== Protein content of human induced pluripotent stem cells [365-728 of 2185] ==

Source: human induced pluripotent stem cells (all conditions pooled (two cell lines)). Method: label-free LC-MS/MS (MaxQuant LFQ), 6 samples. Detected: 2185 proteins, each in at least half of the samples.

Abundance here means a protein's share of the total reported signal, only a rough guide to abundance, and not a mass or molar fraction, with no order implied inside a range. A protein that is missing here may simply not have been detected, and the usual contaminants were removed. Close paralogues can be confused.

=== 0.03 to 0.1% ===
ADSS2 (Adenylosuccinate synthetase isozyme 2); ANXA6 (Annexin A6); APRT (Adenine phosphoribosyltransferase); ARF1 (ADP-ribosylation factor 1); ATP1A1 (Sodium/potassium-transporting ATPase subunit alpha-1); ATP2A2 (Sarcoplasmic/endoplasmic reticulum calcium ATPase 2); ATP5PD (ATP synthase peripheral stalk subunit d, mitochondrial); C1QBP (Complement component 1 Q subcomponent-binding protein, mitochondrial); CALD1 (Caldesmon); CALU (Calumenin); CAPRIN1 (Caprin-1); CCAR2 (Cell cycle and apoptosis regulator protein 2); CDK1 (Cyclin-dependent kinase 1); CLIC4 (Chloride intracellular channel protein 4); CLTA (Clathrin light chain A); CNN3 (Calponin-3); COPA (Coatomer subunit alpha); COX5A (Cytochrome c oxidase subunit 5A, mitochondrial).
CPSF6 (Cleavage and polyadenylation specificity factor subunit 6); CS (Citrate synthase, mitochondrial); CSNK2A1/CSNK2A3 (Casein kinase II subunit alpha); CTNNA1 (Catenin alpha-1); CTSD (Cathepsin D); DARS1 (Aspartate--tRNA ligase, cytoplasmic); DDB1 (DNA damage-binding protein 1); DDX1 (ATP-dependent RNA helicase DDX1); EFTUD2 (116 kDa U5 small nuclear ribonucleoprotein component); EIF3B (Eukaryotic translation initiation factor 3 subunit B); EIF3F (Eukaryotic translation initiation factor 3 subunit F); EIF3I (Eukaryotic translation initiation factor 3 subunit I); EIF3L (Eukaryotic translation initiation factor 3 subunit L); EIF4A3 (Eukaryotic initiation factor 4A-III); EIF4B (Eukaryotic translation initiation factor 4B); EIF4G1 (Eukaryotic translation initiation factor 4 gamma 1); ELAVL1 (ELAV-like protein 1); ERP29 (Endoplasmic reticulum resident protein 29).
FBL (rRNA 2'-O-methyltransferase fibrillarin); FDFT1 (Squalene synthase); FSTL1 (Follistatin-related protein 1); FXR1 (RNA-binding protein FXR1); GCN1 (Stalled ribosome sensor GCN1); GFPT1 (Glutamine--fructose-6-phosphate aminotransferase [isomerizing] 1); GLUD1/GLUD2 (Glutamate dehydrogenase 1, mitochondrial); GMPS (GMP synthase [glutamine-hydrolyzing]); GNAI2 (Guanine nucleotide-binding protein G(i) subunit alpha-2); GTF2I (General transcription factor II-I); H3-7 (Histone H3-7); HMGCS1 (Hydroxymethylglutaryl-CoA synthase, cytoplasmic); HNRNPF (Heterogeneous nuclear ribonucleoprotein F); HSP90AB2P (Putative heat shock protein HSP 90-beta 2); IQGAP1 (Ras GTPase-activating-like protein IQGAP1); LMNA (Prelamin-A/C); LTA4H (Leukotriene A-4 hydrolase); MARS1 (Methionine--tRNA ligase, cytoplasmic).
MAT2A (S-adenosylmethionine synthase isoform type-2); MCM2 (DNA replication licensing factor MCM2); MCM5 (DNA replication licensing factor MCM5); MCM6 (DNA replication licensing factor MCM6); MYL12A/MYL12B (Myosin regulatory light chain 12A); NUDC (Nuclear migration protein nudC); OAT (Ornithine aminotransferase, mitochondrial); OTUB1 (Ubiquitin thioesterase OTUB1); PCK2 (Phosphoenolpyruvate carboxykinase [GTP], mitochondrial); PFAS (Phosphoribosylformylglycinamidine synthase); PFKP (ATP-dependent 6-phosphofructokinase, platelet type); PODXL (Podocalyxin); PPP2CA (Serine/threonine-protein phosphatase 2A catalytic subunit alpha isoform); PRDX5 (Peroxiredoxin-5, mitochondrial); PRKCSH (Glucosidase 2 subunit beta); PRMT1 (Protein arginine N-methyltransferase 1); PRPF8 (Pre-mRNA-processing-splicing factor 8); PSMA1 (Proteasome subunit alpha type-1).
PSMA3 (Proteasome subunit alpha type-3); PSMA4 (Proteasome subunit alpha type-4); PSMA5 (Proteasome subunit alpha type-5); PSMA7 (Proteasome subunit alpha type-7); PSMB5 (Proteasome subunit beta type-5); PSMB6 (Proteasome subunit beta type-6); PSMC2 (26S proteasome regulatory subunit 7); PSMC5 (26S proteasome regulatory subunit 8); PSMC6 (26S proteasome regulatory subunit 10B); PSMD11 (26S proteasome non-ATPase regulatory subunit 11); PSMD13 (26S proteasome non-ATPase regulatory subunit 13); PSMD3 (26S proteasome non-ATPase regulatory subunit 3); PSPC1 (Paraspeckle component 1); PYGB (Glycogen phosphorylase, brain form); RAB1A (Ras-related protein Rab-1A); RAB6A (Ras-related protein Rab-6A); RAB7A (Ras-related protein Rab-7a); RPL18A (Large ribosomal subunit protein eL20).
RPL19 (Large ribosomal subunit protein eL19); RPL24 (Large ribosomal subunit protein eL24); RPL27 (Large ribosomal subunit protein eL27); RPL28 (Large ribosomal subunit protein eL28); RPL32 (Large ribosomal subunit protein eL32); RPL36 (Large ribosomal subunit protein eL36); RPL36A (Large ribosomal subunit protein eL42); RPL38 (Large ribosomal subunit protein eL38); RPN2 (Dolichyl-diphosphooligosaccharide--protein glycosyltransferase subunit 2); RPS27/RPS27L (Small ribosomal subunit protein eS27); RUVBL2 (RuvB-like 2); SEPTIN7 (Septin-7); SEPTIN9 (Septin-9); SF3A3 (Splicing factor 3A subunit 3); SF3B1 (Splicing factor 3B subunit 1); SF3B2 (Splicing factor 3B subunit 2); SLC25A5 (ADP/ATP translocase 2); SLC2A14/SLC2A3 (Solute carrier family 2, facilitated glucose transporter member 14).
SMARCA5 (SWI/SNF-related matrix-associated actin-dependent regulator of chromatin subfamily A member 5); SNRNP200 (U5 small nuclear ribonucleoprotein 200 kDa helicase); SNRNP70 (U1 small nuclear ribonucleoprotein 70 kDa); SNRPB/SNRPN (Small nuclear ribonucleoprotein-associated proteins B and B'); SNRPD2 (Small nuclear ribonucleoprotein Sm D2); SRP14 (Signal recognition particle 14 kDa protein); SRP9 (Signal recognition particle 9 kDa protein); SRSF2 (Serine/arginine-rich splicing factor 2); STRAP (Serine-threonine kinase receptor-associated protein); SUB1 (Activated RNA polymerase II transcriptional coactivator p15); SUMO2 (Small ubiquitin-related modifier 2); SYNJ1 (Synaptojanin-1); TAGLN2 (Transgelin-2); TARDBP (TAR DNA-binding protein 43); TMPO (Lamina-associated polypeptide 2, isoforms beta/gamma); TNPO1 (Transportin-1); TOP2A (DNA topoisomerase 2-alpha); TRA2B (Transformer-2 protein homolog beta).
TRAP1 (Heat shock protein 75 kDa, mitochondrial); TUBB8 (Tubulin beta-8 chain); TXNDC5 (Thioredoxin domain-containing protein 5); UBE2N (Ubiquitin-conjugating enzyme E2 N); UQCRC1 (Cytochrome b-c1 complex subunit 1, mitochondrial); VAT1 (Synaptic vesicle membrane protein VAT-1 homolog); XPO1 (Exportin-1); YARS1 (Tyrosine--tRNA ligase, cytoplasmic); YBX1 (Y-box-binding protein 1).

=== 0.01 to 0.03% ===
ABCE1 (ATP-binding cassette sub-family E member 1); ABRACL (Costars family protein ABRACL); ACACA (Acetyl-CoA carboxylase 1); ACAT2 (Acetyl-CoA acetyltransferase, cytosolic); ACO2 (Aconitate hydratase, mitochondrial); ACOT7 (Cytosolic acyl coenzyme A thioester hydrolase); ACSL3 (Fatty acid CoA ligase Acsl3); ACTR1A (Alpha-centractin); ACTR2 (Actin-related protein 2); ACTR3 (Actin-related protein 3); ADH5 (Alcohol dehydrogenase class-3); ADSL (Adenylosuccinate lyase); AKR1A1 (Aldo-keto reductase family 1 member A1); ALDH18A1 (Delta-1-pyrroline-5-carboxylate synthase); ALDH2 (Aldehyde dehydrogenase, mitochondrial).
ALDH7A1 (Alpha-aminoadipic semialdehyde dehydrogenase); ALDOC (Fructose-bisphosphate aldolase C); ANP32B (Acidic leucine-rich nuclear phosphoprotein 32 family member B); ANP32E (Acidic leucine-rich nuclear phosphoprotein 32 family member E); APEH (Acylamino-acid-releasing enzyme); API5 (Apoptosis inhibitor 5); APOE (Apolipoprotein E); ARCN1 (Coatomer subunit delta); ASNS (Asparagine synthetase [glutamine-hydrolyzing]); ATAD3A/ATAD3B (ATPase family AAA domain-containing protein 3A); ATP5F1C (ATP synthase F(1) complex subunit gamma, mitochondrial); ATP5PB (ATP synthase peripheral stalk subunit b, mitochondrial); ATP6V1A (V-type proton ATPase catalytic subunit A); BANF1 (Barrier-to-autointegration factor); BOLA2 (BolA-like protein 2).
BZW1 (eIF5-mimic protein 2); BZW2 (eIF5-mimic protein 1); CAPZA1 (F-actin-capping protein subunit alpha-1); CAPZA2 (F-actin-capping protein subunit alpha-2); CASP7 (Caspase-7); CBR1 (Carbonyl reductase [NADPH] 1); CBX5 (Chromobox protein homolog 5); CDC37 (Hsp90 co-chaperone Cdc37); CDC42 (Cell division control protein 42 homolog); CHD4 (Chromodomain-helicase-DNA-binding protein 4); CKMT1A (Creatine kinase U-type, mitochondrial); COPB1 (Coatomer subunit beta); COPB2 (Coatomer subunit beta'); CORO1C (Coronin-1C); COTL1 (Coactosin-like protein).
COX5B (Cytochrome c oxidase subunit 5B, mitochondrial); COX6B1 (Cytochrome c oxidase subunit 6B1); CRABP2 (Cellular retinoic acid-binding protein 2); CSDE1 (Cold shock domain-containing protein E1); CSNK2B (Casein kinase II subunit beta); CTBP2 (C-terminal-binding protein 2); CTNNB1 (Catenin beta-1); CTPS1 (CTP synthase 1); CTSC (Dipeptidyl peptidase 1); CYCS (Cytochrome c); CYP2S1 (Cytochrome P450 2S1); DAZAP1 (DAZ-associated protein 1); DBI (Acyl-CoA-binding protein); DDOST (Dolichyl-diphosphooligosaccharide--protein glycosyltransferase 48 kDa subunit); DDX18 (ATP-dependent RNA helicase DDX18).
DDX6 (Probable ATP-dependent RNA helicase DDX6); DLD (Dihydrolipoyl dehydrogenase, mitochondrial); DNM1L (Dynamin-1-like protein); DPP3 (Dipeptidyl peptidase 3); DRG1 (Developmentally-regulated GTP-binding protein 1); DSTN (Destrin); DUT (Deoxyuridine 5'-triphosphate nucleotidohydrolase, mitochondrial); DYNLL2/DYNLL1 (Dynein light chain 2, cytoplasmic); DYNLRB1/DYNLRB2 (Dynein light chain roadblock-type 1); ECH1 (Delta(3,5)-Delta(2,4)-dienoyl-CoA isomerase, mitochondrial); ECPAS (Proteasome adapter and scaffold protein ECM29); EDF1 (Endothelial differentiation-related factor 1); EEF1E1 (Eukaryotic translation elongation factor 1 epsilon-1); EIF1AX/EIF1AY (Eukaryotic translation initiation factor 1A, X-chromosomal); EIF2S1 (Eukaryotic translation initiation factor 2 subunit 1).
EIF3D (Eukaryotic translation initiation factor 3 subunit D); EIF3E (Eukaryotic translation initiation factor 3 subunit E); EIF3K (Eukaryotic translation initiation factor 3 subunit K); EIF3M (Eukaryotic translation initiation factor 3 subunit M); EIF4E (Eukaryotic translation initiation factor 4E); EIF5 (Eukaryotic translation initiation factor 5); EIF6 (Eukaryotic translation initiation factor 6); ENO2 (Gamma-enolase); ERH (Enhancer of rudimentary homolog); ETF1 (Eukaryotic peptide chain release factor subunit 1); F8W031 (DUF3456 domain-containing protein); FARSB (Phenylalanine--tRNA ligase beta subunit); FDPS (Farnesyl pyrophosphate synthase); FKBP1A (Peptidyl-prolyl cis-trans isomerase FKBP1A); G3BP2 (Ras GTPase-activating protein-binding protein 2).
GLG1 (Golgi apparatus protein 1); GNB2 (Guanine nucleotide-binding protein G(I)/G(S)/G(T) subunit beta-2); GOT1 (Aspartate aminotransferase, cytoplasmic); GSN (Gelsolin); GSPT1/GSPT2 (Eukaryotic peptide chain release factor GTP-binding subunit ERF3A); HDAC2 (Histone deacetylase 2); HDGF (Hepatoma-derived growth factor); HINT1 (Adenosine 5'-monophosphoramidase HINT1); HMGB2 (High mobility group protein B2); HNRNPUL1 (Heterogeneous nuclear ribonucleoprotein U-like protein 1); HSPB1 (Heat shock protein beta-1); IDH2 (Isocitrate dehydrogenase [NADP], mitochondrial); IMMT (MICOS complex subunit MIC60); IPO7 (Importin-7); IPO9 (Importin-9).
ISYNA1 (Inositol-3-phosphate synthase 1); KARS1 (Lysine--tRNA ligase); KHDRBS1 (KH domain-containing, RNA-binding, signal transduction-associated protein 1); KPNA4 (Importin subunit alpha-3); LASP1 (LIM and SH3 domain protein 1); LONP1 (Lon protease homolog, mitochondrial); LRRC47 (Leucine-rich repeat-containing protein 47); LRRC59 (Leucine-rich repeat-containing protein 59); LSM8 (U6 snRNA-associated Sm-like protein LSm8); MACROH2A1 (Core histone macro-H2A.1); MAP4 (Microtubule-associated protein 4); MSH6 (DNA mismatch repair protein Msh6); MT-CO2 (Cytochrome c oxidase subunit 2); NAA15 (N-alpha-acetyltransferase 15, NatA auxiliary subunit); NAMPT (Nicotinamide phosphoribosyltransferase).
NEDD8 (Ubiquitin-like protein NEDD8); NHERF1 (Na(+)/H(+) exchange regulatory cofactor NHE-RF1); NIPSNAP1 (Protein NipSnap homolog 1); NOLC1 (Nucleolar and coiled-body phosphoprotein 1); NOMO1/NOMO2/NOMO3 (BOS complex subunit NOMO1); NOP56 (Nucleolar protein 56); NOP58 (Nucleolar protein 58); NUDT21 (Cleavage and polyadenylation specificity factor subunit 5); NUMA1 (Nuclear mitotic apparatus protein 1); NUP93 (Nuclear pore complex protein Nup93); NUTF2 (Nuclear transport factor 2); OGFOD1 (Prolyl 3-hydroxylase OGFOD1); OLA1 (Obg-like ATPase 1); PABPN1/BCL2L2 (Polyadenylate-binding protein 2); PAFAH1B1 (Platelet-activating factor acetylhydrolase IB subunit beta).
PAFAH1B3 (Platelet-activating factor acetylhydrolase IB subunit alpha1); PDCD5 (Programmed cell death protein 5); PDCD6IP (Programmed cell death 6-interacting protein); PDHB (Pyruvate dehydrogenase E1 component subunit beta, mitochondrial); PDLIM1 (PDZ and LIM domain protein 1); PGLS (6-phosphogluconolactonase); PLD3 (5'-3' exonuclease PLD3); PMPCA (Mitochondrial-processing peptidase subunit alpha); POR (NADPH--cytochrome P450 reductase); PPA1 (Inorganic pyrophosphatase); PPP2R2A (Serine/threonine-protein phosphatase 2A 55 kDa regulatory subunit B alpha isoform); PREP (Prolyl endopeptidase); PRPF40A (Pre-mRNA-processing factor 40 homolog A); PRPS1 (Ribose-phosphate pyrophosphokinase 1); PSMA2 (Proteasome subunit alpha type-2).
PSMB1 (Proteasome subunit beta type-1); PSMB2 (Proteasome subunit beta type-2); PSMB3 (Proteasome subunit beta type-3); PSMB4 (Proteasome subunit beta type-4); PSMC3 (26S proteasome regulatory subunit 6A); PSMD1 (26S proteasome non-ATPase regulatory subunit 1); PSMD4 (26S proteasome non-ATPase regulatory subunit 4); PSMD6 (26S proteasome non-ATPase regulatory subunit 6); PSMD7 (26S proteasome non-ATPase regulatory subunit 7); PSME2 (Proteasome activator complex subunit 2); PSME3 (Proteasome activator complex subunit 3); PUF60 (Poly(U)-binding-splicing factor PUF60); Q6ZTK2 (Putative uncharacterized protein LOC400499); RAB10 (Ras-related protein Rab-10); RAB2A (Ras-related protein Rab-2A).
RAC1/RAC3/RAC2 (Ras-related C3 botulinum toxin substrate 1); RAD23B (UV excision repair protein RAD23 homolog B); RANGAP1 (Ran GTPase-activating protein 1); RARS1 (Arginine--tRNA ligase, cytoplasmic); RBBP4 (Histone-binding protein RBBP4); RBM14 (RNA-binding protein 14); RBM39 (RNA-binding protein 39); RBM4 (RNA-binding protein 4); RCN1 (Reticulocalbin-1); RCN2 (Reticulocalbin-2); RHOA/RHOC (Transforming protein RhoA); RPL35A (Large ribosomal subunit protein eL33); RPS15 (Small ribosomal subunit protein uS19); RPS21 (Small ribosomal subunit protein eS21); RPS29 (Small ribosomal subunit protein uS14).
RRM1 (Ribonucleoside-diphosphate reductase large subunit); RSL1D1 (Ribosomal L1 domain-containing protein 1); RTCB (RNA-splicing ligase RtcB homolog); RTN4 (Reticulon-4); SAE1 (SUMO-activating enzyme subunit 1); SARNP (SAP domain-containing ribonucleoprotein); SARS1 (Serine--tRNA ligase, cytoplasmic); SEPHS1 (Selenide, water dikinase 1); SF1 (Splicing factor 1); SF3A1 (Splicing factor 3A subunit 1); SMARCA4 (SWI/SNF-related matrix-associated actin-dependent regulator of chromatin subfamily A member 4); SMARCC1 (SWI/SNF complex subunit SMARCC1); SMS (Spermine synthase); SNRPF (Small nuclear ribonucleoprotein F); SNRPG/SNRPGP15 (Small nuclear ribonucleoprotein G).
SRP68 (Signal recognition particle subunit SRP68); SRSF10 (Serine/arginine-rich splicing factor 10); SRSF9 (Serine/arginine-rich splicing factor 9); SSR4 (Translocon-associated protein subunit delta); STMN2 (Stathmin-2); SUGT1 (Protein SGT1 homolog); SUMO1 (Small ubiquitin-related modifier 1); TAF15 (TATA-binding protein-associated factor 2N); TBCB (Tubulin-folding cofactor B); TCEA1 (Transcription elongation factor A protein 1); TFRC (Transferrin receptor protein 1); THRAP3 (Thyroid hormone receptor-associated protein 3); TLN1 (Talin-1); TPD52L2 (Tumor protein D54); TPR (Nucleoprotein TPR).
TUBA1A/TUBA3E (Tubulin alpha-1A chain); TUBB2A (Tubulin beta-2A chain); TUBB3 (Tubulin beta-3 chain); TXNDC17 (Thioredoxin domain-containing protein 17); TXNL1 (Thioredoxin-like protein 1); TXNRD1 (Thioredoxin reductase 1, cytoplasmic); U2AF1/U2AF1L4 (Splicing factor U2AF 35 kDa subunit); U2AF2 (Splicing factor U2AF 65 kDa subunit); UBA2 (SUMO-activating enzyme subunit 2); UBAP2L (Ubiquitin-associated protein 2-like); UBE2K (Ubiquitin-conjugating enzyme E2 K); UBE2V2 (Ubiquitin-conjugating enzyme E2 variant 2); UBXN1 (UBX domain-containing protein 1); UGDH (UDP-glucose 6-dehydrogenase); UGGT1 (UDP-glucose:glycoprotein glucosyltransferase 1).
UQCRC2 (Cytochrome b-c1 complex subunit 2, mitochondrial); USP5 (Ubiquitin carboxyl-terminal hydrolase 5); USP9X (Ubiquitin carboxyl-terminal hydrolase 9X); WARS1 (Tryptophan--tRNA ligase, cytoplasmic).